**Lrch4 (Leucine-rich repeat and calponin homology domain-containing protein 4), Mus musculus**

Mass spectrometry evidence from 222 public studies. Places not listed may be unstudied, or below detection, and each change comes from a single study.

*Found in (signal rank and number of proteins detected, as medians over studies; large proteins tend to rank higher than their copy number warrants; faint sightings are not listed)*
- blood myeloid cells [#510 of 6000 (1 study)]
- embryonic cerebral cortex [#590 of 5300 (1 study)]
- bone marrow pro/pre-B cells [#860 of 4200 (1 study)]
- splenic red pulp macrophages [#1100 of 6400 (1 study)]
- induced regulatory T cells [#860 of 3800 (1 study)]
- osteoclasts [#860 of 3400 (1 study)]
- bone marrow monocytes [#960 of 4100 (1 study)]
- bone marrow inflammatory monocytes [#1300 of 6700 (1 study)]
- bone marrow neutrophils [#1100 of 4000 (3 studies, 890 to 1400)]
- femur [#1400 of 6200 (1 study)]
- gonadal white adipocytes [#1600 of 7600 (1 study)]
- spleen B cells [#1500 of 5900 (2 studies, 1400 to 1600)]
- lung neutrophils [#1300 of 4000 (2 studies)]
- kidney abscess (Mus musculus with Staphylococcus aureus) [#930 of 2100 (1 study)]
- AML cells [#1500 of 5600 (1 study)]
- forearm bone [#1700 of 6400 (1 study)]
- pelvis [#1700 of 6100 (1 study)]
- Hoxb8-derived neutrophils [#1400 of 3900 (1 study)]
- primary myoblasts [#1600 of 5000 (2 studies, 730 to 2500)]
- naive CD4+ T cells [#1400 of 3800 (3 studies, 860 to 1800)]
- cytotoxic T cells [#1800 of 6600 (5 studies, 1500 to 2100)]
- bone marrow-derived macrophages [#1700 of 5600 (10 studies, middle half 1300 to 2200)]
- preMegE bone marrow progenitors [#1500 of 4200 (1 study)]
- synovial fluid cells [#1300 of 3100 (1 study)]
- RAW264.7 cells [#1700 of 5100 (4 studies, 1100 to 2500)]
- lineage-negative bone marrow cells [#1500 of 4000 (1 study)]
- blood progenitor cells [#2200 of 8300 (1 study)]
- preosteoclasts [#1800 of 5600 (1 study)]
- CD8+ T cells [#2000 of 6700 (12 studies, middle half 1700 to 2700)]
- activated B cells [#2200 of 7800 (2 studies)]
- thymus [#2200 of 7800 (3 studies, 1500 to 2300)]
- mast cells [#2100 of 6600 (1 study)]
- CD4+ T cells [#2100 of 7100 (7 studies, 1000 to 3600)]
- spleen T cells [#1500 of 3300 (1 study)]
- pre-B cells [#1400 of 3000 (2 studies, 1100 to 1800)]
- peritoneal exudate cells [#1800 of 4700 (1 study)]
- γδT17 cells [#2100 of 6100 (1 study)]
- Hepa 1-6 cells [#2400 of 7800 (1 study)]
- B cells [#2100 of 6000 (3 studies, 1700 to 2200)]
- J774A.1 cells [#2200 of 5900 (1 study)]
- pancreatic cancer cells [#2400 of 7100 (1 study)]
- spleen [#2300 of 6600 (9 studies, middle half 2100 to 3600)]
- calvaria [#1900 of 4600 (1 study)]
- full-grown oocytes [#1300 of 2200 (1 study)]
- preCFU-E bone marrow progenitors [#1900 of 4400 (1 study)]
- immortalized bone marrow-derived macrophages [#1900 of 4400 (5 studies, 1800 to 3200)]
- cultured microglia [#2500 of 7000 (1 study)]
- bone marrow [#2300 of 6200 (3 studies, 1300 to 3300)]
- T cells [#2300 of 6100 (3 studies, 1500 to 2600)]
- peritoneal macrophages [#2500 of 6800 (1 study)]
- MutuDC cells [#2400 of 6400 (1 study)]
- marginal zone B cells [#2200 of 4900 (1 study)]
- splenic marginal zone B cells [#2200 of 4900 (1 study)]
- bone marrow-derived dendritic cells [#1800 of 3200 (1 study)]
- 1-cell embryo [#1600 of 2500 (1 study)]
- macrophages [#2400 of 5500 (2 studies, 2100 to 2600)]
- leukemia stem cells [#2500 of 6100 (2 studies, 1800 to 3200)]
- BMA3.1A7 cells [#2400 of 5500 (1 study)]
- natural killer cells [#2200 of 4600 (2 studies, 1600 to 2800)]
- IMG microglial cells [#2900 of 7700 (2 studies, 2800 to 3000)]
- embryo [#2400 of 5400 (2 studies, 1900 to 3000)]
- blood basophils [#2000 of 3700 (1 study)]
- Hoxb8-derived macrophages [#2400 of 5100 (2 studies, 2200 to 2600)]
- BV-2 cells [#2400 of 5300 (2 studies, 1700 to 3200)]
- ileum [#2600 of 6100 (1 study)]
- round spermatids [#2700 of 6100 (2 studies, 2500 to 2800)]
- olfactory bulb [#2100 of 3600 (1 study)]
- glomerulus [#3000 of 7400 (2 studies, 2700 to 3200)]
- T-cell blasts [#2300 of 4100 (1 study)]
- gastruloids [#2700 of 5500 (1 study)]
- intestinal crypts [#2300 of 4100 (1 study)]
- proximal colon [#2800 of 5900 (1 study)]
- mIMCD-3 cells [#2600 of 5100 (2 studies, 2200 to 3000)]
- hepatoma cells [#3400 of 8600 (1 study)]
- Ba/F3 cells [#2700 of 5300 (2 studies, 1900 to 3500)]
- late 1-cell embryo [#2700 of 5200 (2 studies, 2500 to 2900)]
- pluripotent stem cells [#3100 of 7000 (1 study)]
- C2C12 cells [#3200 of 7200 (1 study)]
- distal colon [#2900 of 6000 (1 study)]
- late 2-cell embryo [#2800 of 5200 (2 studies, 2700 to 2900)]
- embryonic stem cells [#2900 of 5700 (14 studies, middle half 2700 to 3300)]
- oocytes [#2400 of 3700 (3 studies, 1900 to 2600)]
- muscle stem cells [#3300 of 6900 (1 study)]
- fetal liver HSPCs [#2300 of 3300 (1 study)]
- microglia [#3200 of 6300 (7 studies, 1900 to 5400)]
- kidney glomerulus [#3800 of 8800 (1 study)]
- testis [#3700 of 8600 (3 studies, 1600 to 5900)]
- lymph node T cells [#3400 of 7000 (1 study)]
- alveolar macrophages [#2600 of 4000 (1 study)]
- peritoneal mast cells [#2800 of 4700 (1 study)]
- activated CD4+ T cells [#2800 of 4600 (2 studies, 2500 to 3000)]
- MII oocytes [#3000 of 5200 (3 studies, 1500 to 3300)]
- Hoxb8 progenitor cells [#2900 of 4800 (1 study)]
- visceral adipose tissue [#3900 of 8700 (1 study)]
- nucleus pulposus [#2800 of 4300 (1 study)]
- Th2 cells [#3600 of 7200 (2 studies, 3300 to 3900)]
- colon epithelium (Mus musculus with Citrobacter rodentium) [#3400 of 6300 (1 study)]
- subcutaneous adipose tissue [#4000 of 8700 (1 study)]
- NIH-3T3 cells [#3300 of 5800 (2 studies, 2300 to 4300)]
- spinal cord macrophages [#4000 of 8400 (1 study)]
- hematopoietic progenitor cells [#3500 of 6600 (1 study)]
- lung [#3600 of 6600 (7 studies, 3000 to 4200)]
- intestinal epithelial cells [#3900 of 7300 (1 study)]
- spermatocytes [#3800 of 7000 (1 study)]
- fibroblasts [#3200 of 4800 (1 study)]
- liver-recruited macrophages [#3100 of 4600 (1 study)]
- lung tumor [#3500 of 5500 (1 study)]
- colon epithelial cells [#3900 of 6800 (3 studies, 650 to 4100)]
- pancreatic islets [#4400 of 8500 (2 studies, 3100 to 5600)]
- immortalized macrophages [#3300 of 4900 (1 study)]
- activated splenocytes [#3400 of 5000 (1 study)]
- Th17 cells [#3700 of 6000 (1 study)]
- liver [#4300 of 7300 (7 studies, 2100 to 6900)]
- ML-1 cells [#4200 of 7100 (1 study)]
- embryonic fibroblasts [#4200 of 6900 (6 studies, 300 to 5400)]
- spermatogonia [#4400 of 7300 (1 study)]
- cancer-associated fibroblasts [#3800 of 5500 (1 study)]
- pancreas [#4600 of 7900 (1 study)]
- stomach [#4600 of 7700 (1 study)]
- CGR8 cells [#4100 of 6000 (1 study)]
- kidney [#4600 of 7400 (5 studies, 710 to 5100)]
- brain endothelial cells [#4700 of 7200 (1 study)]
- brown adipose tissue [#5000 of 7900 (1 study)]
- B16-F10 cells [#5100 of 7400 (1 study)]
- MIN6 cells [#5500 of 8300 (1 study)]
- glomeruli [#6200 of 9700 (1 study)]
- brain [#7400 of 11000 (1 study)]

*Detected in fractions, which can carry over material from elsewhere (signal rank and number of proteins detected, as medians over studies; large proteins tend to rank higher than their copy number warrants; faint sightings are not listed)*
- splenic dendritic cells, plasma membrane [#150 of 1400 (1 study)]
- T-cell blasts, T-cell immunological synaptosomes [#590 of 3300 (1 study)]
- bone marrow-derived dendritic cells, phagosomes [#500 of 2300 (1 study)]
- splenic dendritic cells, intracellular compartment [#400 of 1500 (1 study)]
- brain endothelial cells, extracellular vesicles [#1200 of 4900 (1 study)]
- bone marrow, cytoplasm [#1700 of 7300 (1 study)]

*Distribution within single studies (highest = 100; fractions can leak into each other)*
- thymus 100, spleen 43
- cultured microglia 100, BV-2 cells 63, microglia 40
- kidney 100, liver 43, brain 36
- fractions of 4T1 cells: blebbisomes 100, motile vesicles 55, large extracellular vesicles 50, 2800 g pellet 45, down to small extracellular vesicles 39

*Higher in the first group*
- 2iL to serum/LIF for 1 day vs 2iL, in mouse E14Tg2a embryonic stem cells: 1.6× (n=3)
- day 4 neutrophils vs day 0 progenitors, control cells, in neutrophils differentiated from mouse Hoxb8 cells for 4 days vs mouse Hoxb8 cell-derived progenitors, before differentiation: 3.3× (n=3)
- osmotic stress (sucrose 450 mosm/L, 24 h) vs control medium, both mock transfected, in mouse embryonic fibroblast (MEF) cells: 2× (n=5)
- osmotic stress (sucrose 450 mosm/L, 24 h) vs control medium, both Bpgm knockdown, in mouse embryonic fibroblast (MEF) cells: 2.3× (n=5)
- Ndufs4 knockout vs non-targeting control, in allograft tumors of mouse melanoma cells grown in C57BL/6 mice: 1.5× (n=4)
- postnatal day 5 vs day 2, in oocytes isolated from mouse ovaries: 1.5× (n=6)
- Pkp2 conditional knockout vs control, in right ventricle of mice: 1.3× (n=5)
- 4 weeks vs 1 week of age, in spleen of C57BL/6J mice: 2.1× (n=10)

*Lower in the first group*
- LPS + IL-4 stimulation vs naive, in primary B cells from mouse lymph nodes, activated in culture: 1.8× (n=3)
- activated vs naive, in primary B cells from mouse lymph nodes: 3.1× (n=3)
- anti-CD40 + IL-4 (40 h) vs naive, in B cells purified from lymph nodes of adult C57BL/6 mice: 1.9× (n=3)
- anti-IgM (40 h) vs naive, in B cells purified from lymph nodes of adult C57BL/6 mice: 2.5× (n=3)
- anti-IgM + anti-CD40 (40 h) vs naive, in B cells purified from lymph nodes of adult C57BL/6 mice: 2.7× (n=3)
- anti-IgM + anti-CD40 + IL-4 (40 h) vs naive, in B cells purified from lymph nodes of adult C57BL/6 mice: 4.4× (n=3)
- anti-IgM + IL-4 (40 h) vs naive, in B cells purified from lymph nodes of adult C57BL/6 mice: 4.1× (n=3)
- blastocyst vs full-grown oocyte, in blastocysts from C57BL/6J female x PWK/PhJ male mice, cultured in vitro from 8-cell embryos vs full-grown oocytes of C57BL/6J female mice: 5.8× (n=2)
- leukemia with heterozygous mutant IL7R vs control pro/pre-B cells, in sorted CD45-intermediate B220-intermediate IgM-negative pro- and pre-B cell precursors from bone marrow of mice: 1.6× (n=3)
- CD3/CD28 activation for 24 h vs non-stimulated, empty vector, in primary CD4+ T cells from mice transduced with an empty vector: 1.6× (n=4)
- CD3/CD28 activation for 48 h vs non-stimulated, empty vector, in primary CD4+ T cells from mice transduced with an empty vector: 1.8× (n=4)
- CD3/CD28 stimulation for 48 h vs not stimulated, Foxk1 knockout, in CD8+ T cells from wild-type mice: 2.1× (n=4)
- 72 h of epiblast-like cell induction vs untreated, in mouse embryonic stem cells (E14TG2a) differentiated towards epiblast-like cells: 1.9× (n=4)
- epiblast-like stem cells (72 h) vs 2iL ground state, in mouse E14Tg2a embryonic stem cells: quantified only in 2iL ground state (n=3)
- 2iL to serum/LIF for 7 days vs 2iL, in mouse E14Tg2a embryonic stem cells: quantified only in 2iL ground state (n=3)
- 8 weeks high-fat diet vs 8 weeks regular chow, in epididymal visceral white adipose tissue of mice: 4.9× (n=5)
- 96 h vs 0 h, in mouse embryonic stem cell-derived gastruloids: 1.7× (n=3)
- 120 h vs 0 h, in mouse embryonic stem cell-derived gastruloids: 1.7× (n=3)
- 6-AN/Cys@ZIF-8 (24 h) vs untreated, in mouse Hepa1-6 hepatoma cells: 1.8× (n=4)
- extracellular Kdo2-lipid A (1 ng/mL, 24 h) vs untreated, in immortalized bone-marrow-derived macrophages from mice: 1.6× (n=3)
- Pam3CSK4 priming then transfected Kdo2-lipid A vs untreated, in immortalized bone-marrow-derived macrophages from mice: 1.9× (n=3)
- Pam3CSK4 priming then transfected lipid IVa vs untreated, in immortalized bone-marrow-derived macrophages from mice: 1.8× (n=3)
- APP NL-G-F knock-in vs wild type, 12 months old, in CD11b-positive microglia isolated from cerebrum of mice: 1.6× (n=3)
- zygotene vs leptotene spermatocytes, in sorted male germ cells from mouse testis: 1.6× (n=3)

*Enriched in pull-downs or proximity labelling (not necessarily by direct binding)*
- PI(4,5)P2 beads vs control beads, in PIP-bead pull-downs from mouse CD4+ T cells: quantified only in PI(4,5)P2 (n=2)
- APEX2-CDK3 proximity labeling vs control AAV, in biotin-phenol proximity-labeled streptavidin pull-downs from AAV-infected primary mouse cortical neurons: quantified only in APEX2-CDK3 (n=3)
- EU-labelled vs no-EU control, 6 h of NANOG degradation, in EU-RNA click-chemistry pull-downs from mouse embryonic stem cells: quantified only in EU 6 h (n=3)
- anti-PRDM9 antibody IP vs rabbit serum mock IP, in immunoprecipitates from nuclear extracts of mouse testis: quantified only in anti-PRDM9 IP (n=3)

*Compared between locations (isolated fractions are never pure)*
- kidney vs brain, in Mus musculus: 2.7× higher (n=2)
- abscess vs cortex, 4 days post infection, in Mus musculus: quantified only in Abscess 4 dpi (n=3)
- preCFU-E vs preMegE, both wild type, in Mus musculus: 1.7× lower (n=3)
- TIS vs parental cell lysate, in Mus musculus T-cell blasts: 12× higher (n=3)
- exosomes vs parental cell lysate, in Mus musculus T-cell blasts: 3.3× higher (n=3)
- TIS vs parental cell lysate, in Mus musculus T-cell blasts: 9.6× higher (n=3)
- exosomes vs parental cell lysate, in Mus musculus T-cell blasts: 4.3× higher (n=3)
- thymus vs spleen, in Mus musculus: 2.1× higher (n=3)

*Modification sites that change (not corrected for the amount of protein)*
- S21 phosphorylation (Q921G6): insulin (100 nM, 10 min) vs no insulin, in control cells, in mouse 3T3-L1 adipocytes differentiated in culture: 4.6× lower (n=6)
- S21 phosphorylation (Q921G6): 30 min of epiblast-like cell induction vs untreated, in mouse embryonic stem cells (E14TG2a) differentiated towards epiblast-like cells: 2.7× higher (n=4)
- S21 phosphorylation (Q921G6): 1 h of epiblast-like cell induction vs untreated, in mouse embryonic stem cells (E14TG2a) differentiated towards epiblast-like cells: 4.7× higher (n=4)
- S21 phosphorylation (Q921G6): 6 h of epiblast-like cell induction vs untreated, in mouse embryonic stem cells (E14TG2a) differentiated towards epiblast-like cells: 5.6× higher (n=4)
- S21 phosphorylation (Q921G6): 24 h of epiblast-like cell induction vs untreated, in mouse embryonic stem cells (E14TG2a) differentiated towards epiblast-like cells: 4.8× higher (n=4)
- S21 phosphorylation (Q921G6): 72 h of epiblast-like cell induction vs untreated, in mouse embryonic stem cells (E14TG2a) differentiated towards epiblast-like cells: 3.2× higher (n=4)
- S25 phosphorylation (Q921G6): quizartinib (24 h) vs untreated, in mouse Ba/F3 cells expressing FLT3-ITD with the insertion in the juxtamembrane domain: 2.9× lower (n=4)
- S25 phosphorylation (Q921G6): 1 h of epiblast-like cell induction vs untreated, in mouse embryonic stem cells (E14TG2a) differentiated towards epiblast-like cells: 2.8× higher (n=4)
- S25 phosphorylation (Q921G6): 6 h of epiblast-like cell induction vs untreated, in mouse embryonic stem cells (E14TG2a) differentiated towards epiblast-like cells: 3.1× higher (n=4)
- S275 phosphorylation (Q921G6): JAK2 V617F vs wild-type JAK2, both untreated, in mouse Ba/F3 pro-B cells expressing JAK2: 1.6× higher (n=4)
- S279 phosphorylation (Q921G6): JAK2 V617F vs wild-type JAK2, both untreated, in mouse Ba/F3 pro-B cells expressing JAK2: 1.6× higher (n=4)
- S506 phosphorylation (Q921G6): etoposide (0.5 µM, 4 h) vs untreated, in mouse embryonic stem cells grown in SILAC medium: 4.2× lower (n=2)
- S513 phosphorylation (Q921G6): ruxolitinib and EPO vs EPO alone, wild-type JAK2, in mouse Ba/F3 pro-B cells expressing JAK2: 3.8× lower (n=4)
- S513 phosphorylation (Q921G6): 4OHT induction of cRAF-ErT2 (2 h) vs non-induced, both with DMSO, in Erk1-knockout, Erk2-null mouse embryonic stem cells expressing analogue-sensitive Erk2 Q103A and inducible cRAF-ErT2: 1.7× higher (n=3)
- S515 phosphorylation (Q921G6): 4OHT induction of cRAF-ErT2 (2 h) vs non-induced, both with DMSO, in Erk1-knockout, Erk2-null mouse embryonic stem cells expressing analogue-sensitive Erk2 Q103A and inducible cRAF-ErT2: 1.7× higher (n=3)
- S517 phosphorylation (Q921G6): JAK2 V617F vs wild-type JAK2, both untreated, in mouse Ba/F3 pro-B cells expressing JAK2: 4.4× higher (n=4)
- S517 phosphorylation (Q921G6): EPO vs untreated, wild-type JAK2, in mouse Ba/F3 pro-B cells expressing JAK2: 2× higher (n=4)
- S521 phosphorylation (Q921G6): JAK2 V617F vs wild-type JAK2, both untreated, in mouse Ba/F3 pro-B cells expressing JAK2: 3.4× higher (n=4)
- S521 phosphorylation (Q921G6): Ybx1 shRNA knockdown vs non-targeting shRNA, in mouse Ba/F3 pro-B cells expressing JAK2 V617F: 1.7× higher (n=4)